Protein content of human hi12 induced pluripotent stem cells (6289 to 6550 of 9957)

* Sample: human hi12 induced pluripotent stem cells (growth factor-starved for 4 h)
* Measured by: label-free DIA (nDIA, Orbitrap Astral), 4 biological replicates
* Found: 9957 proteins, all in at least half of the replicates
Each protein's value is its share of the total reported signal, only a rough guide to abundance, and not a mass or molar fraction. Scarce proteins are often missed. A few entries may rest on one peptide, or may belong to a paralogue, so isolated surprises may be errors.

| Gene | Accession | Protein name | Abundance (ppm) | Seen in |
| --- | --- | --- | --- | --- |
| MED27 | Q6P2C8 | Mediator of RNA polymerase II transcription subunit 27 | 11 | 4/4 |
| MICOS13 | Q5XKP0 | MICOS complex subunit MIC13 | 11 | 4/4 |
| CCDC90B | Q9GZT6 | Coiled-coil domain-containing protein 90B, mitochondrial | 11 | 4/4 |
| LGALS8 | O00214 | Galectin-8 | 11 | 4/4 |
| SMIM12 | Q96EX1 | Small integral membrane protein 12 | 11 | 4/4 |
| SHCBP1 | Q8NEM2 | SHC SH2 domain-binding protein 1 | 11 | 4/4 |
| FBXW11 | Q9UKB1 | F-box/WD repeat-containing protein 11 | 11 | 4/4 |
| NAV2 | Q8IVL1 | Neuron navigator 2 | 11 | 4/4 |
| KIF16B | Q96L93 | Kinesin-like protein KIF16B | 11 | 4/4 |
| FBXL15 | Q9H469 | F-box/LRR-repeat protein 15 | 11 | 4/4 |
| OGFOD3 | Q6PK18 | 2-oxoglutarate and iron-dependent oxygenase domain-containing protein 3 | 11 | 4/4 |
| DNAJB4 | Q9UDY4 | DnaJ homolog subfamily B member 4 | 11 | 4/4 |
| METTL15 | A6NJ78 | 12S rRNA N(4)-cytidine methyltransferase METTL15 | 11 | 4/4 |
| PDPK1 | O15530 | 3-phosphoinositide-dependent protein kinase 1 | 11 | 4/4 |
| KIF7 | Q2M1P5 | Kinesin-like protein KIF7 | 11 | 4/4 |
| ZNF93 | P35789 | Zinc finger protein 93 | 11 | 4/4 |
| ASAP1 | Q9ULH1 | Arf-GAP with SH3 domain, ANK repeat and PH domain-containing protein 1 | 11 | 4/4 |
| LARGE2 | Q8N3Y3 | Xylosyl- and glucuronyltransferase LARGE2 | 11 | 4/4 |
| GEN1 | Q17RS7 | Flap endonuclease GEN homolog 1 | 11 | 4/4 |
| SLC12A7 | Q9Y666 | Solute carrier family 12 member 7 | 11 | 4/4 |
| ZNF649 | Q9BS31 | Zinc finger protein 649 | 11 | 4/4 |
| CLSPN | Q9HAW4 | Claspin | 11 | 4/4 |
| SNAPC4 | Q5SXM2 | snRNA-activating protein complex subunit 4 | 11 | 4/4 |
| SUPT7L | O94864 | STAGA complex 65 subunit gamma | 11 | 4/4 |
| OPTN | Q96CV9 | Optineurin | 11 | 4/4 |
| NOVA2 | Q9UNW9 | RNA-binding protein Nova-2 | 11 | 4/4 |
| ZNF644 | Q9H582 | Zinc finger protein 644 | 11 | 4/4 |
| DHRS2 | Q13268 | Dehydrogenase/reductase SDR family member 2, mitochondrial | 11 | 4/4 |
| HAPLN3 | Q96S86 | Hyaluronan and proteoglycan link protein 3 | 11 | 4/4 |
| SLC26A6 | Q9BXS9 | Solute carrier family 26 member 6 | 11 | 4/4 |
| UNK | Q9C0B0 | RING finger protein unkempt homolog | 11 | 4/4 |
| PTRH1 | Q86Y79 | Peptidyl-tRNA hydrolase | 11 | 4/4 |
| SP3 | Q02447 | Transcription factor Sp3 | 11 | 4/4 |
| NMRK1 | Q9NWW6 | Nicotinamide riboside kinase 1 | 11 | 3/4 |
| FOXO4 | P98177 | Forkhead box protein O4 | 11 | 4/4 |
| ARHGAP23 | Q9P227 | Rho GTPase-activating protein 23 | 11 | 4/4 |
| FAM174B | Q3ZCQ3 | Membrane protein FAM174B | 11 | 4/4 |
| PHF21A | Q96BD5 | PHD finger protein 21A | 11 | 4/4 |
| RNF167 | Q9H6Y7 | E3 ubiquitin-protein ligase RNF167 | 11 | 4/4 |
| MTX3 | Q5HYI7 | Metaxin-3 | 11 | 4/4 |
| SULT1A3/SULT1A4 | P0DMM9 | Sulfotransferase 1A3 | 11 | 4/4 |
| ACAD11 | Q709F0 | Acyl-CoA dehydrogenase family member 11 | 11 | 4/4 |
| PUS3 | Q9BZE2 | tRNA pseudouridine(38/39) synthase | 11 | 4/4 |
| TTC28 | Q96AY4 | Tetratricopeptide repeat protein 28 | 11 | 4/4 |
| ARHGEF10L | Q9HCE6 | Rho guanine nucleotide exchange factor 10-like protein | 11 | 4/4 |
| ARHGAP9 | Q9BRR9 | Rho GTPase-activating protein 9 | 11 | 4/4 |
| TCEAL3 | Q969E4 | Transcription elongation factor A protein-like 3 | 11 | 4/4 |
| KANSL1 | Q7Z3B3 | KAT8 regulatory NSL complex subunit 1 | 11 | 4/4 |
| HMGN3 | Q15651 | High mobility group nucleosome-binding domain-containing protein 3 | 11 | 4/4 |
| ATP8B2 | P98198 | Phospholipid-transporting ATPase ID | 11 | 4/4 |
| PCGF2 | P35227 | Polycomb group RING finger protein 2 | 11 | 4/4 |
| PRKCB | P05771 | Protein kinase C beta type | 11 | 4/4 |
| B3GNT7 | Q8NFL0 | UDP-GlcNAc:betaGal beta-1,3-N-acetylglucosaminyltransferase 7 | 11 | 4/4 |
| D2HGDH | Q8N465 | D-2-hydroxyglutarate dehydrogenase, mitochondrial | 11 | 4/4 |
| MZT2A | Q6P582 | Mitotic-spindle organizing protein 2A | 11 | 4/4 |
| SYN1 | P17600 | Synapsin-1 | 11 | 4/4 |
| HDAC5 | Q9UQL6 | Histone deacetylase 5 | 11 | 4/4 |
| TDRD3 | Q9H7E2 | Tudor domain-containing protein 3 | 11 | 4/4 |
| GPAM | Q9HCL2 | Glycerol-3-phosphate acyltransferase 1, mitochondrial | 11 | 4/4 |
| PALM3 | A6NDB9 | Paralemmin-3 | 11 | 4/4 |
| ITM2A | O43736 | Integral membrane protein 2A | 11 | 4/4 |
| TGFBRAP1 | Q8WUH2 | Transforming growth factor-beta receptor-associated protein 1 | 11 | 4/4 |
| TMEM135 | Q86UB9 | Transmembrane protein 135 | 11 | 4/4 |
| ZNF511 | Q8NB15 | Zinc finger protein 511 | 11 | 4/4 |
| ALS2 | Q96Q42 | Alsin | 11 | 4/4 |
| PGAP1 | Q75T13 | GPI inositol-deacylase | 11 | 4/4 |
| DZIP3 | Q86Y13 | E3 ubiquitin-protein ligase DZIP3 | 11 | 4/4 |
| WDR81 | Q562E7 | WD repeat-containing protein 81 | 11 | 4/4 |
| SLC17A5 | Q9NRA2 | Sialin | 11 | 4/4 |
| FXYD7 | P58549 | FXYD domain-containing ion transport regulator 7 | 11 | 4/4 |
| FAM8A1 | Q9UBU6 | Protein FAM8A1 | 11 | 4/4 |
| RHOB | P62745 | Rho-related GTP-binding protein RhoB | 11 | 4/4 |
| ARK2N | Q96B23 | Protein ARK2N | 11 | 4/4 |
| GABPB1 | Q06547 | GA-binding protein subunit beta-1 | 11 | 4/4 |
| ZC3HAV1L | Q96H79 | Zinc finger CCCH-type antiviral protein 1-like | 11 | 4/4 |
| AGAP3 | Q96P47 | Arf-GAP with GTPase, ANK repeat and PH domain-containing protein 3 | 11 | 4/4 |
| ATP2A3 | Q93084 | Sarcoplasmic/endoplasmic reticulum calcium ATPase 3 | 11 | 4/4 |
| RAB3IP | Q96QF0 | Rab-3A-interacting protein | 11 | 4/4 |
| CAMK1D | Q8IU85 | Calcium/calmodulin-dependent protein kinase type 1D | 11 | 4/4 |
| FAM83F | Q8NEG4 | Protein FAM83F | 11 | 4/4 |
| GET1 | O00258 | Guided entry of tail-anchored proteins factor 1 | 11 | 4/4 |
| MASTL | Q96GX5 | Serine/threonine-protein kinase greatwall | 11 | 4/4 |
| DTNBP1 | Q96EV8 | Dysbindin | 11 | 4/4 |
| KAT14 | Q9H8E8 | Cysteine-rich protein 2-binding protein | 11 | 4/4 |
| TCEAL8 | Q8IYN2 | Transcription elongation factor A protein-like 8 | 11 | 4/4 |
| MIB1 | Q86YT6 | E3 ubiquitin-protein ligase MIB1 | 11 | 4/4 |
| NPEPL1 | Q8NDH3 | Probable aminopeptidase NPEPL1 | 11 | 4/4 |
| WNK2 | Q9Y3S1 | Serine/threonine-protein kinase WNK2 | 11 | 4/4 |
| SLC19A1 | P41440 | Reduced folate transporter | 11 | 4/4 |
| KRT23 | Q9C075 | Keratin, type I cytoskeletal 23 | 11 | 4/4 |
| TBC1D2B | Q9UPU7 | TBC1 domain family member 2B | 11 | 4/4 |
| C1orf174 | Q8IYL3 | UPF0688 protein C1orf174 | 11 | 4/4 |
| CUEDC2 | Q9H467 | CUE domain-containing protein 2 | 11 | 4/4 |
| SEZ6L2 | Q6UXD5 | Seizure 6-like protein 2 | 11 | 4/4 |
| BIRC5 | O15392 | Baculoviral IAP repeat-containing protein 5 | 11 | 4/4 |
| CNOT6L | Q96LI5 | CCR4-NOT transcription complex subunit 6-like | 11 | 4/4 |
| VMA22 | Q96NT0 | Vacuolar ATPase assembly protein VMA22 | 11 | 4/4 |
| KDM4A | O75164 | Lysine-specific demethylase 4A | 11 | 4/4 |
| IPO13 | O94829 | Importin-13 | 11 | 4/4 |
| MMACHC | Q9Y4U1 | Cyanocobalamin reductase / alkylcobalamin dealkylase | 11 | 3/4 |
| CLCN3 | P51790 | H(+)/Cl(-) exchange transporter 3 | 11 | 4/4 |
| PRPF40B | Q6NWY9 | Pre-mRNA-processing factor 40 homolog B | 11 | 4/4 |
| DCAF16 | Q9NXF7 | DDB1- and CUL4-associated factor 16 | 11 | 4/4 |
| ZFP36L1 | Q07352 | mRNA decay activator protein ZFP36L1 | 10 | 4/4 |
| ATP5MC2 | Q06055 | ATP synthase F(0) complex subunit C2, mitochondrial | 10 | 4/4 |
| TRIML2 | Q8N7C3 | Probable E3 ubiquitin-protein ligase TRIML2 | 10 | 4/4 |
| IGFBP2 | P18065 | Insulin-like growth factor-binding protein 2 | 10 | 4/4 |
| AP4E1 | Q9UPM8 | AP-4 complex subunit epsilon-1 | 10 | 4/4 |
| MPLKIP | Q8TAP9 | M-phase-specific PLK1-interacting protein | 10 | 4/4 |
| RNASEH1 | O60930 | Ribonuclease H1 | 10 | 4/4 |
| UGT3A2 | Q3SY77 | UDP-glucuronosyltransferase 3A2 | 10 | 4/4 |
| RASSF4 | Q9H2L5 | Ras association domain-containing protein 4 | 10 | 4/4 |
| PLEKHA1 | Q9HB21 | Pleckstrin homology domain-containing family A member 1 | 10 | 4/4 |
| SVBP | Q8N300 | Small vasohibin-binding protein | 10 | 4/4 |
| AAGAB | Q6PD74 | Alpha- and gamma-adaptin-binding protein p34 | 10 | 4/4 |
| EZH1 | Q92800 | Histone-lysine N-methyltransferase EZH1 | 10 | 4/4 |
| WASF1 | Q92558 | Actin-binding protein WASF1 | 10 | 4/4 |
| MSRA | Q9UJ68 | Mitochondrial peptide methionine sulfoxide reductase | 10 | 4/4 |
| DAB2 | P98082 | Disabled homolog 2 | 10 | 4/4 |
| PEAK1 | Q9H792 | Inactive tyrosine-protein kinase PEAK1 | 10 | 4/4 |
| STAG3 | Q9UJ98 | Cohesin subunit SA-3 | 10 | 4/4 |
| COQ8B | Q96D53 | Atypical kinase COQ8B, mitochondrial | 10 | 4/4 |
| TRMT13 | Q9NUP7 | tRNA:m(4)X modification enzyme TRM13 homolog | 10 | 4/4 |
| ZNF98 | A6NK75 | Zinc finger protein 98 | 10 | 4/4 |
| SH3YL1 | Q96HL8 | SH3 domain-containing YSC84-like protein 1 | 10 | 4/4 |
| YOD1 | Q5VVQ6 | Ubiquitin thioesterase OTU1 | 10 | 4/4 |
| BCAS3 | Q9H6U6 | BCAS3 microtubule associated cell migration factor | 10 | 4/4 |
| AGPAT2 | O15120 | 1-acyl-sn-glycerol-3-phosphate acyltransferase beta | 10 | 4/4 |
| ARMCX5 | Q6P1M9 | Armadillo repeat-containing X-linked protein 5 | 10 | 4/4 |
| DROSHA | Q9NRR4 | Ribonuclease 3 | 10 | 4/4 |
| ARHGAP21 | Q5T5U3 | Rho GTPase-activating protein 21 | 10 | 4/4 |
| IP6K1 | Q92551 | Inositol hexakisphosphate kinase 1 | 10 | 4/4 |
| PTCD2 | Q8WV60 | Pentatricopeptide repeat-containing protein 2, mitochondrial | 10 | 4/4 |
| C1RL | Q9NZP8 | Complement C1r subcomponent-like protein | 10 | 4/4 |
| RIOK3 | O14730 | Serine/threonine-protein kinase RIO3 | 10 | 4/4 |
| AIRIM | Q9NX04 | AFG2-interacting ribosome maturation factor | 10 | 4/4 |
| SIRT2 | Q8IXJ6 | NAD-dependent protein deacetylase sirtuin-2 | 10 | 4/4 |
| TFPT | P0C1Z6 | TCF3 fusion partner | 10 | 4/4 |
| CACTIN | Q8WUQ7 | Splicing factor Cactin | 10 | 4/4 |
| ZNF224 | Q9NZL3 | Zinc finger protein 224 | 10 | 4/4 |
| ABHD14B | Q96IU4 | Putative protein-lysine deacylase ABHD14B | 10 | 4/4 |
| ZNF34 | Q8IZ26 | Zinc finger protein 34 | 10 | 4/4 |
| TARBP1 | Q13395 | tRNA (guanosine(18)-2'-O)-methyltransferase TARBP1 | 10 | 4/4 |
| DGUOK | Q16854 | Deoxyguanosine kinase, mitochondrial | 10 | 4/4 |
| RPL26L1 | Q9UNX3 | Ribosomal protein uL24-like | 10 | 4/4 |
| PMEL | P40967 | Melanocyte protein PMEL | 10 | 4/4 |
| ZFAND6 | Q6FIF0 | AN1-type zinc finger protein 6 | 10 | 4/4 |
| KLHL11 | Q9NVR0 | Kelch-like protein 11 | 10 | 4/4 |
| APBB1IP | Q7Z5R6 | Amyloid beta A4 precursor protein-binding family B member 1-interacting protein | 10 | 4/4 |
| CNTNAP5 | Q8WYK1 | Contactin-associated protein-like 5 | 10 | 4/4 |
| WDR59 | Q6PJI9 | GATOR2 complex protein WDR59 | 10 | 4/4 |
| RNF169 | Q8NCN4 | E3 ubiquitin-protein ligase RNF169 | 10 | 4/4 |
| RRAGC | Q9HB90 | Ras-related GTP-binding protein C | 10 | 4/4 |
| KIFAP3 | Q92845 | Kinesin-associated protein 3 | 10 | 4/4 |
| NDUFAF5 | Q5TEU4 | Arginine-hydroxylase NDUFAF5, mitochondrial | 10 | 4/4 |
| C1orf50 | Q9BV19 | Uncharacterized protein C1orf50 | 10 | 4/4 |
| TSPYL5 | Q86VY4 | Testis-specific Y-encoded-like protein 5 | 10 | 4/4 |
| GTPBP3 | Q969Y2 | 5-taurinomethyluridine-[tRNA] synthase subunit GTPB3, mitochondrial | 10 | 4/4 |
| NOL4L | Q96MY1 | Nucleolar protein 4-like | 10 | 4/4 |
| TSPAN15 | O95858 | Tetraspanin-15 | 10 | 4/4 |
| DTWD2 | Q8NBA8 | tRNA-uridine aminocarboxypropyltransferase 2 | 10 | 4/4 |
| SLC19A2 | O60779 | Thiamine transporter 1 | 10 | 4/4 |
| PLCD3 | Q8N3E9 | 1-phosphatidylinositol 4,5-bisphosphate phosphodiesterase delta-3 | 10 | 4/4 |
| FBRSL1 | Q9HCM7 | Fibrosin-1-like protein | 10 | 4/4 |
| MGRN1 | O60291 | E3 ubiquitin-protein ligase MGRN1 | 10 | 4/4 |
| PARP12 | Q9H0J9 | Protein mono-ADP-ribosyltransferase PARP12 | 10 | 4/4 |
| ANAPC16 | Q96DE5 | Anaphase-promoting complex subunit 16 | 10 | 4/4 |
| WDR24 | Q96S15 | GATOR2 complex protein WDR24 | 10 | 4/4 |
| PIAS4 | Q8N2W9 | E3 SUMO-protein ligase PIAS4 | 10 | 4/4 |
| SPPL2A | Q8TCT8 | Signal peptide peptidase-like 2A | 10 | 4/4 |
| LRP6 | O75581 | Low-density lipoprotein receptor-related protein 6 | 10 | 4/4 |
| CCNL2 | Q96S94 | Cyclin-L2 | 10 | 4/4 |
| IQSEC1 | Q6DN90 | IQ motif and SEC7 domain-containing protein 1 | 10 | 4/4 |
| CORO2B | Q9UQ03 | Coronin-2B | 10 | 4/4 |
| FOXJ3 | Q9UPW0 | Forkhead box protein J3 | 10 | 4/4 |
| HELB | Q8NG08 | DNA helicase B | 10 | 4/4 |
| POT1 | Q9NUX5 | Protection of telomeres protein 1 | 10 | 4/4 |
| SMG7 | Q92540 | Nonsense-mediated mRNA decay factor SMG7 | 10 | 4/4 |
| SLC9A1 | P19634 | Sodium/hydrogen exchanger 1 | 10 | 4/4 |
| RAB22A | Q9UL26 | Ras-related protein Rab-22A | 10 | 4/4 |
| FAM111B | Q6SJ93 | Serine protease FAM111B | 10 | 4/4 |
| PNMA5 | Q96PV4 | Paraneoplastic antigen-like protein 5 | 10 | 4/4 |
| GFER | P55789 | FAD-linked sulfhydryl oxidase ALR | 10 | 4/4 |
| CLDN12 | P56749 | Claudin-12 | 10 | 4/4 |
| SETMAR | Q53H47 | Histone-lysine N-methyltransferase SETMAR | 10 | 4/4 |
| FMC1 | Q96HJ9 | Protein FMC1 homolog | 10 | 4/4 |
| EGLN1 | Q9GZT9 | Egl nine homolog 1 | 10 | 4/4 |
| PLTP | P55058 | Phospholipid transfer protein | 10 | 4/4 |
| PVR | P15151 | Poliovirus receptor | 10 | 4/4 |
| ANTXR1 | Q9H6X2 | Anthrax toxin receptor 1 | 10 | 4/4 |
| ASRGL1 | Q7L266 | Isoaspartyl peptidase/L-asparaginase | 10 | 4/4 |
| NR2C1 | P13056 | Nuclear receptor subfamily 2 group C member 1 | 10 | 4/4 |
| NCOA4 | Q13772 | Nuclear receptor coactivator 4 | 10 | 4/4 |
| GPRC5C | Q9NQ84 | G-protein coupled receptor family C group 5 member C | 10 | 4/4 |
| PLAAT3 | P53816 | Phospholipase A and acyltransferase 3 | 10 | 4/4 |
| SLC1A3 | P43003 | Excitatory amino acid transporter 1 | 10 | 4/4 |
| MMP15 | P51511 | Matrix metalloproteinase-15 | 10 | 4/4 |
| RGP1 | Q92546 | RAB6A-GEF complex partner protein 2 | 10 | 4/4 |
| ZBTB40 | Q9NUA8 | Zinc finger and BTB domain-containing protein 40 | 10 | 4/4 |
| C1orf226 | A1L170 | Uncharacterized protein C1orf226 | 10 | 4/4 |
| DEPDC1B | Q8WUY9 | DEP domain-containing protein 1B | 10 | 4/4 |
| STEAP1 | Q9UHE8 | STEAP1 protein | 10 | 4/4 |
| JOSD1 | Q15040 | Josephin-1 | 10 | 3/4 |
| B3GAT3 | O94766 | Galactosylgalactosylxylosylprotein 3-beta-glucuronosyltransferase 3 | 10 | 4/4 |
| ST6GAL1 | P15907 | Beta-galactoside alpha-2,6-sialyltransferase 1 | 10 | 4/4 |
| ZC3H8 | Q8N5P1 | Zinc finger CCCH domain-containing protein 8 | 10 | 4/4 |
| CEP350 | Q5VT06 | Centrosome-associated protein 350 | 10 | 4/4 |
| PHAF1 | Q9BSU1 | Phagosome assembly factor 1 | 10 | 4/4 |
| PANX1 | Q96RD7 | Pannexin-1 | 10 | 4/4 |
| RIMS1 | Q86UR5 | Regulating synaptic membrane exocytosis protein 1 | 10 | 3/4 |
| MTSS2 | Q765P7 | Protein MTSS 2 | 10 | 4/4 |
| PABIR2 | Q7Z309 | PABIR family member 2 | 10 | 4/4 |
| POGK | Q9P215 | Pogo transposable element with KRAB domain | 10 | 4/4 |
| ACHE | P22303 | Acetylcholinesterase | 10 | 4/4 |
| SLC35E1 | Q96K37 | Solute carrier family 35 member E1 | 10 | 4/4 |
| ABHD6 | Q9BV23 | Monoacylglycerol lipase ABHD6 | 10 | 4/4 |
| NANP | Q8TBE9 | N-acylneuraminate-9-phosphatase | 10 | 4/4 |
| CRIPTO | P13385 | Protein Cripto | 10 | 4/4 |
| MYO5B | Q9ULV0 | Unconventional myosin-Vb | 10 | 4/4 |
| AMMECR1L | Q6DCA0 | AMMECR1-like protein | 10 | 4/4 |
| OBSCN | Q5VST9 | Obscurin | 10 | 4/4 |
| PCTP | Q9UKL6 | Phosphatidylcholine transfer protein | 10 | 4/4 |
| MTCL3 | Q5TF21 | Microtubule cross-linking factor 3 | 10 | 4/4 |
| SERPINE1 | P05121 | Plasminogen activator inhibitor 1 | 9.9 | 4/4 |
| PLXDC2 | Q6UX71 | Plexin domain-containing protein 2 | 9.9 | 4/4 |
| HAUS7 | Q99871 | HAUS augmin-like complex subunit 7 | 9.9 | 4/4 |
| ARHGAP28 | Q9P2N2 | Rho GTPase-activating protein 28 | 9.9 | 4/4 |
| TIMP3 | P35625 | Metalloproteinase inhibitor 3 | 9.9 | 4/4 |
| CENPM | Q9NSP4 | Centromere protein M | 9.9 | 4/4 |
| SLC25A21 | Q9BQT8 | Mitochondrial 2-oxodicarboxylate carrier | 9.9 | 4/4 |
| SREBF2 | Q12772 | Sterol regulatory element-binding protein 2 | 9.9 | 4/4 |
| VAMP4 | O75379 | Vesicle-associated membrane protein 4 | 9.9 | 4/4 |
| UNC93B1 | Q9H1C4 | Protein unc-93 homolog B1 | 9.9 | 4/4 |
| SMIM26 | A0A096LP01 | Small integral membrane protein 26 | 9.9 | 4/4 |
| FANCG | O15287 | Fanconi anemia group G protein | 9.9 | 4/4 |
| CLDN7 | O95471 | Claudin-7 | 9.9 | 4/4 |
| LRCH1 | Q9Y2L9 | Leucine-rich repeat and calponin homology domain-containing protein 1 | 9.9 | 4/4 |
| ZBTB43 | O43298 | Zinc finger and BTB domain-containing protein 43 | 9.9 | 4/4 |
| FAM9C/FAM9B | Q8IZT9 | Protein FAM9C | 9.9 | 4/4 |
| AGMAT | Q9BSE5 | Guanidino acid hydrolase, mitochondrial | 9.9 | 4/4 |
| ACOX3 | O15254 | Peroxisomal acyl-coenzyme A oxidase 3 | 9.9 | 4/4 |
| PYROXD1 | Q8WU10 | Pyridine nucleotide-disulfide oxidoreductase domain-containing protein 1 | 9.9 | 4/4 |
| TAF10 | Q12962 | Transcription initiation factor TFIID subunit 10 | 9.9 | 4/4 |
| ABL2 | P42684 | Tyrosine-protein kinase ABL2 | 9.9 | 4/4 |
| SMAD5 | Q99717 | Mothers against decapentaplegic homolog 5 | 9.9 | 4/4 |
| CD74 | P04233 | HLA class II histocompatibility antigen gamma chain | 9.9 | 4/4 |
| CAMKK2 | Q96RR4 | Calcium/calmodulin-dependent protein kinase kinase 2 | 9.9 | 4/4 |
| PFKFB3 | Q16875 | 6-phosphofructo-2-kinase/fructose-2,6-bisphosphatase 3 | 9.8 | 4/4 |
| AMD1 | P17707 | S-adenosylmethionine decarboxylase proenzyme | 9.8 | 4/4 |
| CFAP36 | Q96G28 | Cilia- and flagella-associated protein 36 | 9.8 | 4/4 |
| PROM1 | O43490 | Prominin-1 | 9.8 | 4/4 |
| ACOT4 | Q8N9L9 | Peroxisomal succinyl-coenzyme A thioesterase | 9.8 | 4/4 |
| SMTN | P53814 | Smoothelin | 9.8 | 4/4 |
| COBLL1 | Q53SF7 | Cordon-bleu protein-like 1 | 9.8 | 4/4 |
| L3MBTL3 | Q96JM7 | Lethal(3)malignant brain tumor-like protein 3 | 9.8 | 4/4 |
| STXBP5 | Q5T5C0 | Syntaxin-binding protein 5 | 9.8 | 4/4 |
| LYRM2 | Q9NU23 | LYR motif-containing protein 2 | 9.8 | 4/4 |
| CTHRC1 | Q96CG8 | Collagen triple helix repeat-containing protein 1 | 9.8 | 4/4 |
| NFKBIA | P25963 | NF-kappa-B inhibitor alpha | 9.8 | 4/4 |
| MEX3C | Q5U5Q3 | RNA-binding E3 ubiquitin-protein ligase MEX3C | 9.8 | 4/4 |
| RMI1 | Q9H9A7 | RecQ-mediated genome instability protein 1 | 9.8 | 4/4 |
| PRND | Q9UKY0 | Prion-like protein doppel | 9.8 | 4/4 |